Os01g0208700 (phosphoenolpyruvate carboxylase) in Oryza sativa [Q5QNA5]

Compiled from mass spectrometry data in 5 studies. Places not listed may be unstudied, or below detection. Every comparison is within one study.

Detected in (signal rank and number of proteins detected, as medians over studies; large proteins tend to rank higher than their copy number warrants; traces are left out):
- leaf	#2300 of 7500 (3 studies, 110 to 3600)
- seedling	#1700 of 4200 (1 study)

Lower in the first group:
- Schizotetranychus oryzae infestation vs control, in leaves of greenhouse-grown Oryza sativa cv. Nipponbare plants: 2.1x (n=3)